Proteins in serum-free conditioned medium of human NCI-H1975 lung adenocarcinoma cells (1 to 321 of 643)

NCI-H1975 is a human lung adenocarcinoma cell line carrying the EGFR L858R mutation together with the T790M resistance mutation, and it also has mutant p53. Cells were rinsed and kept for 24 hours in serum-free RPMI-1640. The conditioned medium was filtered, concentrated and analysed.

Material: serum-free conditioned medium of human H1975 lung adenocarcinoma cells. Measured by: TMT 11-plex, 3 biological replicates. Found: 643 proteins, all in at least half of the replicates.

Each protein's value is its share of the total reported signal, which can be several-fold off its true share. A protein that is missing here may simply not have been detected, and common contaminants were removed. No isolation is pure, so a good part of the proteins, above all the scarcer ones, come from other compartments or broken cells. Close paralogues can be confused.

| gene | amount (%) | detected in | usual location |
| --- | --- | --- | --- |
| TGFBI | 2.2 | 3/3 | secreted and extracellular space |
| AGRN | 1.6 | 3/3 | secreted and extracellular space |
| FN1 | 1.4 | 3/3 | secreted and extracellular space |
| THBS1 | 1.4 | 3/3 | secreted and cell surface |
| PLOD3 | 1.3 | 3/3 | rough endoplasmic reticulum and endoplasmic reticulum |
| CLSTN1 | 0.94 | 3/3 | postsynaptic cell membrane and endoplasmic reticulum |
| QSOX1 | 0.92 | 3/3 | Golgi and secreted |
| FAM3C | 0.87 | 3/3 | secreted and cytoplasmic vesicle |
| HSP90AA1 | 0.79 | 3/3 | nucleus and cytoplasm |
| FUCA2 | 0.72 | 3/3 | secreted |
| PLOD1 | 0.72 | 3/3 | rough endoplasmic reticulum membrane |
| LGALS3BP | 0.71 | 3/3 | secreted and extracellular space |
| APP | 0.68 | 3/3 | cell membrane and membrane |
| HSPG2 | 0.65 | 3/3 | secreted and extracellular space |
| APLP2 | 0.6 | 3/3 | cell membrane and nucleus |
| HSPA8 | 0.59 | 3/3 | cytoplasm and melanosome |
| EEF2 | 0.54 | 3/3 | cytoplasm and nucleus |
| MET | 0.54 | 3/3 | membrane and secreted |
| ACTN4 | 0.53 | 3/3 | nucleus and cytoplasm |
| LOXL2 | 0.52 | 3/3 | secreted and extracellular space |
| CD109 | 0.52 | 3/3 | cell membrane |
| DSG2 | 0.5 | 3/3 | cell membrane and cell junction |
| SERPINE1 | 0.49 | 3/3 | secreted |
| GPC1 | 0.48 | 3/3 | cell membrane and endosome |
| ALDOA | 0.48 | 3/3 | cytoplasm and myofibril |
| GSTP1 | 0.48 | 3/3 | cytoplasm and mitochondrion |
| FLNA | 0.46 | 3/3 | cytoplasm and cell cortex |
| CDH1 | 0.44 | 3/3 | cell junction and adherens junction |
| TIMP2 | 0.44 | 3/3 | secreted |
| HEXB | 0.43 | 3/3 | lysosome and cytoplasmic vesicle |
| NUCB1 | 0.43 | 3/3 | Golgi and cytoplasm |
| ALCAM | 0.43 | 3/3 | cell membrane and cell projection |
| NCL | 0.42 | 3/3 | nucleus and nucleolus |
| ACTB | 0.4 | 3/3 | cytoplasm and cytoskeleton |
| MSN | 0.39 | 3/3 | cell membrane and cytoplasm |
| GGH | 0.37 | 3/3 | secreted and extracellular space |
| SPOCK1 | 0.37 | 3/3 | secreted and extracellular space |
| PPIB | 0.37 | 3/3 | virion and endoplasmic reticulum |
| B2M | 0.37 | 3/3 | secreted and cell surface |
| YWHAZ | 0.36 | 3/3 | cytoplasm and melanosome |
| TAGLN2 | 0.36 | 3/3 |  |
| GALNT2 | 0.35 | 3/3 | Golgi and secreted |
| HSPA5 | 0.35 | 3/3 | endoplasmic reticulum and melanosome |
| TINAGL1 | 0.34 | 3/3 | secreted |
| CLTC | 0.32 | 3/3 | cytoplasmic vesicle membrane and membrane |
| P4HB | 0.32 | 3/3 | endoplasmic reticulum and melanosome |
| CFL1 | 0.31 | 3/3 | nucleus and cytoplasm |
| PLEC | 0.31 | 3/3 | cytoplasm and cytoskeleton |
| PGAM1 | 0.31 | 3/3 |  |
| DAG1 | 0.3 | 3/3 | secreted and extracellular space |
| HSPA4 | 0.3 | 3/3 | cytoplasm |
| LAMA5 | 0.29 | 3/3 | secreted and extracellular space |
| CST3 | 0.29 | 3/3 | secreted |
| CPE | 0.28 | 3/3 | cytoplasmic vesicle and secretory vesicle |
| TPI1 | 0.28 | 3/3 | cytoplasm |
| FLNB | 0.28 | 3/3 | cytoplasm and cell cortex |
| ANXA2 | 0.27 | 3/3 | secreted and extracellular space |
| EXT1 | 0.27 | 3/3 | Golgi and endoplasmic reticulum |
| LDHA | 0.26 | 3/3 | cytoplasm |
| HEXA | 0.26 | 3/3 | lysosome |
| GPI | 0.26 | 3/3 | cytoplasm and secreted |
| NRP1 | 0.26 | 3/3 | secreted and mitochondrion |
| MDH2 | 0.25 | 3/3 | mitochondrion |
| PDIA3 | 0.25 | 3/3 | endoplasmic reticulum and melanosome |
| LAMC1 | 0.25 | 3/3 | secreted and extracellular space |
| CCN1 | 0.24 | 3/3 | secreted |
| PRDX1 | 0.24 | 3/3 | cytoplasm and melanosome |
| GOLM1 | 0.24 | 3/3 | Golgi |
| KRT19 | 0.23 | 3/3 |  |
| ANXA5 | 0.23 | 3/3 |  |
| SPINT1 | 0.23 | 3/3 | secreted and cytoplasm |
| VCL | 0.23 | 3/3 | cell membrane and cell junction |
| HSPB1 | 0.23 | 3/3 | cytoplasm and nucleus |
| EFEMP1 | 0.22 | 3/3 | secreted and extracellular space |
| F11R | 0.22 | 3/3 | cell junction and tight junction |
| CTSV | 0.22 | 3/3 | lysosome |
| ATRN | 0.22 | 3/3 | cell membrane and secreted |
| COTL1 | 0.22 | 3/3 | cytoplasm and cytoskeleton |
| PCDH1 | 0.21 | 3/3 | cell junction and cell membrane |
| NPM1 | 0.21 | 3/3 | nucleus and nucleolus |
| YWHAG | 0.21 | 3/3 | cytoplasm and cytosol |
| PCNA | 0.21 | 3/3 | nucleus |
| MINPP1 | 0.21 | 3/3 | endoplasmic reticulum and secreted |
| PTPRF | 0.21 | 3/3 | membrane |
| FSCN1 | 0.21 | 3/3 | cytoplasm and cytosol |
| NME2 | 0.2 | 3/3 | cytoplasm and cell projection |
| PDIA4 | 0.2 | 3/3 | endoplasmic reticulum and melanosome |
| HNRNPA2B1 | 0.2 | 3/3 | nucleus and nucleoplasm |
| CDH3 | 0.2 | 3/3 | cell membrane |
| TIMP1 | 0.19 | 3/3 | secreted |
| LRG1 | 0.19 | 3/3 | secreted |
| VCP | 0.19 | 3/3 | cytoplasm and cytosol |
| SRPX2 | 0.19 | 3/3 | secreted and cytoplasm |
| TPM4 | 0.19 | 3/3 | cytoplasm and cytoskeleton |
| PTGES3 | 0.19 | 3/3 | cytoplasm |
| HSP90B1 | 0.19 | 3/3 | endoplasmic reticulum and sarcoplasmic reticulum lumen |
| STC2 | 0.18 | 3/3 | secreted |
| LDLR | 0.18 | 3/3 | cell membrane and membrane |
| SDF4 | 0.18 | 3/3 | Golgi and cytoplasm |
| PROS1 | 0.18 | 3/3 | secreted |
| RNASET2 | 0.18 | 3/3 | secreted and lysosome |
| LSR | 0.18 | 3/3 | cell membrane and cell junction |
| TUBA1B | 0.18 | 3/3 | cytoplasm and cytoskeleton |
| MDH1 | 0.17 | 3/3 | cytoplasm and cytosol |
| TFPI | 0.17 | 3/3 | secreted and microsome membrane |
| YWHAE | 0.17 | 3/3 | nucleus and cytoplasm |
| MYH9 | 0.17 | 3/3 | cytoplasm and cytoskeleton |
| MAN2A1 | 0.16 | 3/3 | Golgi |
| PYGL | 0.16 | 3/3 | cytoplasm and cytosol |
| B4GALT1 | 0.16 | 3/3 | Golgi and cell membrane |
| NPEPPS | 0.16 | 3/3 | cytoplasm and cytosol |
| PLS3 | 0.16 | 3/3 | cytoplasm |
| LAMB1 | 0.16 | 3/3 | secreted and extracellular space |
| G6PD | 0.15 | 3/3 | cytoplasm and cytosol |
| CALU | 0.15 | 3/3 | endoplasmic reticulum and Golgi |
| LAMA3 | 0.15 | 3/3 | secreted and extracellular space |
| FASN | 0.15 | 3/3 | cytoplasm and melanosome |
| PTPRK | 0.15 | 3/3 | cell junction and adherens junction |
| VASN | 0.15 | 3/3 | membrane and secreted |
| CALR | 0.14 | 3/3 | endoplasmic reticulum and cytoplasm |
| ITGB1 | 0.14 | 3/3 | cell membrane and cell projection |
| ACLY | 0.14 | 3/3 | cytoplasm and cytosol |
| GM2A | 0.14 | 3/3 | lysosome |
| SERPINE2 | 0.14 | 3/3 | secreted and extracellular space |
| CTHRC1 | 0.14 | 3/3 | secreted and extracellular space |
| KPNB1 | 0.14 | 3/3 | cytoplasm and nucleus |
| MT1E | 0.14 | 3/3 |  |
| HSPA13 | 0.14 | 3/3 | microsome and endoplasmic reticulum |
| C3 | 0.14 | 3/3 | secreted and cell surface |
| PAM | 0.14 | 3/3 | cytoplasmic vesicle and secretory vesicle membrane |
| CLIC1 | 0.14 | 3/3 | nucleus and cytoplasm |
| PA2G4 | 0.14 | 3/3 | cytoplasm and nucleus |
| LAMC2 | 0.14 | 3/3 | secreted and extracellular space |
| WDR1 | 0.13 | 3/3 | cytoplasm and cytoskeleton |
| AHCY | 0.13 | 3/3 | cytoplasm and melanosome |
| EEF1A2 | 0.13 | 3/3 | endoplasmic reticulum |
| ADAM9 | 0.13 | 3/3 | cell membrane and secreted |
| IGFBP2 | 0.13 | 3/3 | secreted |
| VCAN | 0.13 | 3/3 | secreted and extracellular space |
| BSG | 0.13 | 3/3 | melanosome and cell membrane |
| STIP1 | 0.13 | 3/3 | cytoplasm and nucleus |
| SPTAN1 | 0.13 | 3/3 | cytoplasm and cytoskeleton |
| BMP1 | 0.13 | 3/3 | Golgi and secreted |
| SDC4 | 0.13 | 3/3 | membrane and secreted |
| PSMA6 | 0.13 | 3/3 | cytoplasm and nucleus |
| AKR1B1 | 0.13 | 3/3 | cytoplasm |
| SERPINB1 | 0.12 | 3/3 | secreted and cytoplasm |
| PNP | 0.12 | 3/3 | cytoplasm |
| SEMA7A | 0.12 | 3/3 | cell membrane |
| EDIL3 | 0.12 | 3/3 | secreted |
| CAND1 | 0.12 | 3/3 | cytoplasm and nucleus |
| DKK1 | 0.12 | 3/3 | secreted |
| CTSC | 0.12 | 3/3 | lysosome |
| SERPINB7 | 0.12 | 3/3 | cytoplasm |
| CPA4 | 0.12 | 3/3 | secreted |
| ADGRG6 | 0.12 | 3/3 | cell membrane |
| SEMA4B | 0.12 | 3/3 | membrane |
| B4GALT5 | 0.12 | 3/3 | Golgi |
| EIF5A | 0.12 | 3/3 | cytoplasm and nucleus |
| DSC2 | 0.12 | 3/3 | cell membrane and cell junction |
| CAP1 | 0.11 | 3/3 | cell membrane |
| ATP6AP1 | 0.11 | 3/3 | endoplasmic reticulum and cytoplasmic vesicle |
| DNAJB11 | 0.11 | 3/3 | endoplasmic reticulum |
| ACTN1 | 0.11 | 3/3 | cytoplasm and cytoskeleton |
| SERPINB5 | 0.11 | 3/3 | secreted and extracellular space |
| IDS | 0.1 | 3/3 | lysosome |
| LDHB | 0.1 | 3/3 | cytoplasm and mitochondrion |
| GANAB | 0.1 | 3/3 | endoplasmic reticulum and Golgi |
| EXT2 | 0.1 | 3/3 | Golgi and endoplasmic reticulum |
| OLA1 | 0.1 | 3/3 | cytoplasm and nucleus |
| EIF4A1 | 0.1 | 3/3 | cytoplasm and perinuclear region |
| PTBP1 | 0.1 | 3/3 | nucleus |
| EFNA1 | 0.1 | 3/3 | cell membrane and secreted |
| DCBLD2 | 0.1 | 3/3 | membrane |
| PRDX6 | 0.1 | 3/3 | cytoplasm and lysosome |
| NTN1 | 0.1 | 3/3 | secreted and cytoplasm |
| PPIC | 0.1 | 3/3 | cytoplasm |
| TPP1 | 0.098 | 3/3 | lysosome and melanosome |
| TXNDC17 | 0.098 | 3/3 | cytoplasm |
| TGFB2 | 0.097 | 3/3 | secreted and extracellular space |
| TNFRSF12A | 0.097 | 3/3 | membrane |
| EPCAM | 0.094 | 3/3 | lateral cell membrane and cell junction |
| CD9 | 0.093 | 3/3 | cell membrane and membrane |
| GLOD4 | 0.088 | 3/3 | mitochondrion |
| ADAM10 | 0.087 | 3/3 | cell membrane and Golgi |
| RPS12 | 0.087 | 3/3 | cytoplasm and nucleus |
| SERPINA3 | 0.086 | 3/3 | secreted |
| PTK7 | 0.086 | 3/3 | membrane and cell junction |
| OTUB1 | 0.085 | 3/3 | cytoplasm |
| ANXA8 | 0.085 | 3/3 |  |
| EFNA5 | 0.085 | 3/3 | cell membrane and membrane |
| SEPTIN9 | 0.084 | 3/3 | cytoplasm and cytoskeleton |
| CLSTN3 | 0.084 | 3/3 | postsynaptic cell membrane and endoplasmic reticulum |
| PDLIM1 | 0.084 | 3/3 | cytoplasm and cytoskeleton |
| PVR | 0.084 | 3/3 | cell membrane and secreted |
| RACK1 | 0.084 | 3/3 | cell membrane and cytoplasm |
| PGM1 | 0.083 | 3/3 | cytoplasm |
| MYL6 | 0.083 | 3/3 |  |
| GRN | 0.081 | 3/3 | secreted and lysosome |
| MAN2B1 | 0.08 | 3/3 | lysosome |
| CFI | 0.079 | 3/3 | secreted and extracellular space |
| RPLP0 | 0.079 | 3/3 | nucleus and cytoplasm |
| FKBP4 | 0.079 | 3/3 | cytoplasm and cytosol |
| PABPC1 | 0.079 | 3/3 | cytoplasm and stress granule |
| EEF1B2 | 0.079 | 3/3 |  |
| PGD | 0.077 | 3/3 | cytoplasm |
| SFN | 0.077 | 3/3 | cytoplasm and nucleus |
| UGP2 | 0.075 | 3/3 | cytoplasm |
| C4A | 0.075 | 3/3 | secreted and synapse |
| PRSS23 | 0.075 | 3/3 | secreted |
| ATIC | 0.074 | 3/3 | cytoplasm and cytosol |
| EEF1G | 0.073 | 3/3 |  |
| EZR | 0.072 | 3/3 | apical cell membrane and cell projection |
| GSTO1 | 0.072 | 3/3 | cytoplasm and cytosol |
| AP2B1 | 0.072 | 3/3 | cell membrane and membrane |
| FBLN1 | 0.071 | 3/3 | secreted and extracellular space |
| PRKCSH | 0.071 | 3/3 | endoplasmic reticulum |
| QSOX2 | 0.071 | 3/3 | membrane and secreted |
| PRDX2 | 0.07 | 3/3 | cytoplasm |
| PSAT1 | 0.07 | 3/3 |  |
| HMGB1 | 0.069 | 3/3 | nucleus and chromosome |
| ULBP2 | 0.069 | 3/3 | cell membrane and endoplasmic reticulum |
| NT5E | 0.068 | 3/3 | cell membrane |
| XRCC5 | 0.068 | 3/3 | nucleus and nucleolus |
| FABP5 | 0.068 | 3/3 | cytoplasm and nucleus |
| HNRNPD | 0.067 | 3/3 | nucleus and cytoplasm |
| VEGFA | 0.067 | 3/3 | cytoplasm and nucleus |
| CLU | 0.067 | 3/3 | secreted and cytoplasm |
| PCMT1 | 0.066 | 3/3 | cytoplasm and cytosol |
| HNRNPA1 | 0.066 | 3/3 | nucleus and cytoplasm |
| AHNAK | 0.066 | 3/3 | nucleus |
| DDB1 | 0.066 | 3/3 | cytoplasm and nucleus |
| SYNCRIP | 0.066 | 3/3 | cytoplasm and microsome |
| HINT1 | 0.066 | 3/3 | cytoplasm and nucleus |
| TFRC | 0.065 | 3/3 | cell membrane and melanosome |
| SLC3A2 | 0.064 | 3/3 | apical cell membrane and cell membrane |
| EIF3B | 0.064 | 3/3 | cytoplasm and stress granule |
| RNH1 | 0.064 | 3/3 | cytoplasm and nucleus |
| PDIA6 | 0.064 | 3/3 | endoplasmic reticulum and cell membrane |
| RBBP4 | 0.064 | 3/3 | nucleus and chromosome |
| SET | 0.063 | 3/3 | cytoplasm and cytosol |
| RCN1 | 0.063 | 3/3 | endoplasmic reticulum |
| ARPC2 | 0.063 | 3/3 | cytoplasm and cytoskeleton |
| SPTBN1 | 0.062 | 3/3 | cytoplasm and cytoskeleton |
| UBE2L3 | 0.061 | 3/3 | nucleus and cytoplasm |
| ANP32A | 0.061 | 3/3 | nucleus and cytoplasm |
| RPS3 | 0.061 | 3/3 | cytoplasm and nucleus |
| TACSTD2 | 0.06 | 3/3 | membrane |
| RPSA | 0.06 | 3/3 | cell membrane and cytoplasm |
| ITM2B | 0.06 | 3/3 | Golgi and cell membrane |
| ANP32B | 0.06 | 3/3 | nucleus and cytoplasm |
| ANGPTL4 | 0.06 | 3/3 | secreted and extracellular space |
| LAMB3 | 0.06 | 3/3 | secreted and extracellular space |
| CTTN | 0.059 | 3/3 | cytoplasm and cytoskeleton |
| YWHAB | 0.059 | 3/3 | cytoplasm and melanosome |
| NUDC | 0.059 | 3/3 | cytoplasm and cytoskeleton |
| COL6A1 | 0.059 | 3/3 | secreted and extracellular space |
| PRSS22 | 0.059 | 3/3 | secreted |
| ILF3 | 0.059 | 3/3 | nucleus and nucleolus |
| SOD1 | 0.058 | 3/3 | cytoplasm and nucleus |
| HPRT1 | 0.058 | 3/3 | cytoplasm |
| PROCR | 0.058 | 2/3 | membrane |
| PSMB2 | 0.058 | 3/3 | cytoplasm and nucleus |
| PSME2 | 0.058 | 3/3 |  |
| LGALS3 | 0.057 | 3/3 | cytoplasm and nucleus |
| PEBP1 | 0.057 | 3/3 | cytoplasm |
| RARS1 | 0.056 | 3/3 | cytoplasm and cytosol |
| ITGA3 | 0.056 | 3/3 | cell membrane and cell projection |
| CORO1C | 0.056 | 3/3 | cell membrane and cell projection |
| YWHAQ | 0.056 | 3/3 | cytoplasm |
| PGLS | 0.055 | 3/3 | cytoplasm |
| HDGF | 0.055 | 3/3 | nucleus and cytoplasm |
| GALNT6 | 0.054 | 3/3 | Golgi |
| EIF3L | 0.054 | 3/3 | cytoplasm |
| CTSL | 0.054 | 2/3 | lysosome and apical cell membrane |
| DSTN | 0.053 | 3/3 |  |
| EIF4B | 0.053 | 3/3 |  |
| LMNB1 | 0.053 | 3/3 | nucleus |
| ADAM15 | 0.053 | 3/3 | endomembrane system and cell junction |
| GAA | 0.053 | 3/3 | lysosome |
| TNC | 0.052 | 3/3 | secreted and extracellular space |
| ALDOC | 0.052 | 3/3 |  |
| SLC39A10 | 0.052 | 2/3 | cell membrane and apical cell membrane |
| ARCN1 | 0.051 | 3/3 | cytoplasm and Golgi |
| G3BP1 | 0.051 | 3/3 | cytoplasm and cytosol |
| VPS29 | 0.051 | 3/3 | cytoplasm and membrane |
| LMAN2 | 0.05 | 3/3 | endoplasmic reticulum and Golgi |
| LGALS1 | 0.05 | 3/3 | secreted and extracellular space |
| CACYBP | 0.05 | 3/3 | nucleus and cytoplasm |
| TWSG1 | 0.05 | 3/3 | secreted |
| PARK7 | 0.05 | 3/3 | cell membrane and cytoplasm |
| ACTR3 | 0.05 | 3/3 | cytoplasm and cytoskeleton |
| NIBAN2 | 0.05 | 3/3 | cytoplasm and cytosol |
| RPLP2 | 0.05 | 3/3 |  |
| PPP2R1A | 0.049 | 3/3 | cytoplasm and nucleus |
| COL18A1 | 0.049 | 3/3 | secreted and extracellular space |
| NUCB2 | 0.049 | 3/3 | Golgi and membrane |
| MGAT1 | 0.048 | 3/3 | Golgi and cytoplasm |
| SEPTIN2 | 0.048 | 3/3 | cytoplasm and cytoskeleton |
| TCP1 | 0.048 | 3/3 | cytoplasm and cytosol |
| AHSA1 | 0.048 | 3/3 | cytoplasm and cytosol |
| EPRS1 | 0.048 | 3/3 | cytoplasm and cytosol |
| UBE2V1 | 0.048 | 3/3 | nucleus |
| CAB39 | 0.048 | 3/3 | cytoplasm |
| LASP1 | 0.048 | 3/3 | cytoplasm and cell cortex |
| PSMB4 | 0.048 | 3/3 | cytoplasm and nucleus |
| CCT5 | 0.048 | 3/3 | cytoplasm and cytoskeleton |
| AFM | 0.048 | 3/3 | secreted |
| XYLT2 | 0.048 | 3/3 | Golgi and secreted |
| LUM | 0.047 | 3/3 | secreted and extracellular space |
| CD46 | 0.047 | 2/3 | cytoplasmic vesicle and secretory vesicle |
| HLA-A | 0.047 | 3/3 | cell membrane and endoplasmic reticulum |
| BCAM | 0.047 | 3/3 | cell membrane |
| GSS | 0.046 | 3/3 |  |
| IGFBP6 | 0.046 | 3/3 | secreted |
| NAGLU | 0.046 | 3/3 | lysosome |
| EXTL2 | 0.046 | 3/3 | endoplasmic reticulum and secreted |
| HNRNPR | 0.046 | 3/3 | nucleus and microsome |
| GLO1 | 0.046 | 3/3 |  |
| IPO5 | 0.046 | 3/3 | cytoplasm and nucleus |
| FDPS | 0.045 | 3/3 | cytoplasm |

Matrix and matrix-modifying proteins dominate the top of the list: TGFBI, agrin, fibronectin, thrombospondin-1, the collagen-modifying enzymes PLOD1 and PLOD3, and LOXL2. Membrane proteins that are commonly shed, such as the MET receptor, APP, calsyntenin-1 and desmoglein-2, are also found. Intracellular chaperones and glycolytic enzymes are present as well, probably from some release of cell contents.